mreC, Cell shape-determining protein MreC, Bordetella pertussis

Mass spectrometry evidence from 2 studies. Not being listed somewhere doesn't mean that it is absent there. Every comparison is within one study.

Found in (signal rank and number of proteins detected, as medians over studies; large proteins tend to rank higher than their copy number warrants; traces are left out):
cultured cells  #1200 of 2300 (1 study)

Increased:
iron-depleted vs iron-replete medium, wild type — Bordetella pertussis Tohama I cultured in Steiner-Scholte medium — 2.6× (n=4)
iron-depleted vs iron-replete medium, hfq mutant — Bordetella pertussis Tohama I cultured in Steiner-Scholte medium — 1.9× (n=4)